Title: Rabbit liver proteome 32 hours after rabbit hemorrhagic disease virus infection compared with uninfected liver

Rabbit hemorrhagic disease virus is a calicivirus that replicates mainly in hepatocytes. It causes acute necrotizing hepatitis and widespread clotting disorders, and is often fatal within days. New Zealand white rabbits were infected, and their livers were collected 32 hours later. These were compared with livers from uninfected rabbits using isobaric-tag quantitative proteomics.

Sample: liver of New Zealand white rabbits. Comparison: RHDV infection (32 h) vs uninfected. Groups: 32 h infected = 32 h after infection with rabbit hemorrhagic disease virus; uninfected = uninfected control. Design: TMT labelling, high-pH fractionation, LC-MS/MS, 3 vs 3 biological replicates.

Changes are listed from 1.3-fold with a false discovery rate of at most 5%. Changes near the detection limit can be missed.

Of 3401 proteins compared, 52 were higher and 13 lower in “32 h infected” than in “uninfected”.

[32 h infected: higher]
symbol,protein_name,fold,consistent_replicates
P07466,Neutrophil antibiotic peptide NP-5,18-fold,3/3
S100A8,Protein S100-A8,7-fold,3/3
RSAD2,Radical S-adenosyl methionine domain-containing protein 2,5.9-fold,3/3
CAMP,Antimicrobial protein CAP18,5.2-fold,3/3
S100A9,Protein S100-A9,5.1-fold,3/3
LOC100344421,"Phospholipase A2, membrane associated",5-fold,3/3
S100A12,Protein S100-A12,4.8-fold,3/3
MX1,Interferon-induced GTP-binding protein Mx1,4.6-fold,3/3
ORM1,Alpha-1-acid glycoprotein,4.4-fold,3/3
EPSTI1,Epithelial-stromal interaction protein 1,4.3-fold,3/3
P80292,Metallothionein-2E,3.9-fold,3/3
U3KNN4,Protein RoBo-1,3.8-fold,3/3
G1SLY1,Interferon-induced GTP-binding protein Mx1,3.7-fold,3/3
LOC100349257,Guanylate-binding protein 5,3.5-fold,3/3
LOC100358539,Guanylate-binding protein 1,3.4-fold,3/3
MX2,Interferon-induced GTP-binding protein Mx2,3.3-fold,3/3
IFGGA1,Interferon-inducible GTPase 1,3.1-fold,3/3
IFIT2,Interferon-induced protein with tetratricopeptide repeats 2,3-fold,3/3
RGCC,Regulator of cell cycle RGCC,3-fold,3/3
LOC100355188,Golgin subfamily A member 2,3-fold,3/3
CRP,C-reactive protein,2.8-fold,3/3
LOC100342826,Interferon-induced protein with tetratricopeptide repeats 1,2.8-fold,3/3
IFIH1,Interferon-induced helicase C domain-containing protein 1,2.8-fold,3/3
ISG15,Ubiquitin-like protein ISG15,2.5-fold,3/3
LYZ,Lysozyme C,2.3-fold,3/3
TAPBP,Tapasin,2.3-fold,3/3
SDS,L-serine dehydratase/L-threonine deaminase,2.2-fold,3/3
S100A4,Protein S100-A4,2.2-fold,3/3
XRN2,5'-3' exoribonuclease 2,2.1-fold,3/3
LOC100349005,Guanylate-binding protein 4,2.1-fold,3/3
LOC100009259,Serum amyloid A-2 protein,2.1-fold,3/3
OASL,2'-5'-oligoadenylate synthase-like protein,2.1-fold,3/3
FUK,L-fucose kinase,2.1-fold,3/3
XAF1,XIAP-associated factor 1,2-fold,3/3
FGL1,Fibrinogen-like protein 1,2-fold,3/3
LOC100352110,Apoptosis-associated speck-like protein containing a CARD,2-fold,3/3
STAT1,Signal transducer and activator of transcription 1,1.9-fold,3/3
DDX58,Probable ATP-dependent RNA helicase DDX58,1.8-fold,3/3
P80290,Metallothionein-2C,1.8-fold,3/3
EIF2AK2,"Interferon-induced, double-stranded RNA-activated protein kinase",1.8-fold,3/3
LBP,Lipopolysaccharide-binding protein,1.8-fold,3/3
SQSTM1,Sequestosome-1,1.7-fold,3/3
DHX58,Probable ATP-dependent RNA helicase DHX58,1.7-fold,3/3
DDX5,Probable ATP-dependent RNA helicase DDX5,1.6-fold,3/3
OAS3,2'-5'-oligoadenylate synthase 3,1.6-fold,3/3
PKM,Pyruvate kinase PKM,1.6-fold,3/3
DNAJC12,DnaJ homolog subfamily C member 12,1.6-fold,3/3
ZRANB2,Zinc finger Ran-binding domain-containing protein 2,1.5-fold,3/3
DNAJC7,DnaJ homolog subfamily C member 7,1.4-fold,3/3
SRRM2,Serine/arginine repetitive matrix protein 2,1.4-fold,3/3
GYS1,"Glycogen [starch] synthase, muscle",1.4-fold,3/3
DNAJA1,DnaJ homolog subfamily A member 1,1.3-fold,3/3

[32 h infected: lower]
gene,name,fold,consistent_replicates
GJB1,Gap junction beta-1 protein,2.9-fold,3/3
PDCD4,Programmed cell death protein 4,2.4-fold,3/3
BAZ1B,Tyrosine-protein kinase BAZ1B,2.3-fold,3/3
SORL1,Sortilin-related receptor,2.1-fold,3/3
APOB,Apolipoprotein B-100,1.6-fold,3/3
CA5A,"Carbonic anhydrase 5A, mitochondrial",1.5-fold,3/3
ITIH2,Inter-alpha-trypsin inhibitor heavy chain H2,1.5-fold,3/3
CHTOP,Chromatin target of PRMT1 protein,1.5-fold,3/3
OGDHL,"2-oxoglutarate dehydrogenase-like, mitochondrial",1.5-fold,3/3
THRSP,Thyroid hormone-inducible hepatic protein,1.5-fold,3/3
GUSB,Beta-glucuronidase,1.4-fold,3/3
RPL37,Large ribosomal subunit protein eL37,1.4-fold,3/3
G1U3T1,Transcription elongation factor A protein-like 4,1.4-fold,3/3

Many of the rising proteins are classic interferon-stimulated antiviral factors: Mx1, Mx2, viperin (RSAD2), ISG15, IFIT1, IFIT2, MDA5 (IFIH1) and guanylate-binding proteins. Neutrophil granule and alarmin proteins (S100A8, S100A9, S100A12, CAP18, NP-5, lysozyme) and acute-phase proteins such as C-reactive protein, alpha-1-acid glycoprotein and LBP also rise, and the neutrophil proteins probably reflect inflammatory cells entering the liver rather than hepatocyte expression.